Bos taurus SAMHD1 Deoxynucleoside triphosphate triphosphohydrolase SAMHD1 [Q0VCA5]

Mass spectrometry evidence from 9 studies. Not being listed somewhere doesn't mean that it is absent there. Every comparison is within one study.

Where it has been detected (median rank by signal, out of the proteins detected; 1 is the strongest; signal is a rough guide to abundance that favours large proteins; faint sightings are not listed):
- peripheral blood lymphocytes	#27 of 1900 (1 study)
- submandibular gland	#960 of 3100 (1 study)
- blastocyst	#1200 of 2300 (1 study)
- MDBK cells	#1500 of 3100 (1 study)
- MDBK cells (Bos taurus with Caprine alphaherpesvirus 1)	#1600 of 3100 (1 study)
- testis	#2000 of 4400 (1 study)
- granulosa cells	#2200 of 4100 (1 study)
- kidney	#2600 of 5200 (1 study)
- anterior pituitary	#2300 of 3800 (1 study)
- myoblasts	#2700 of 4800 (1 study)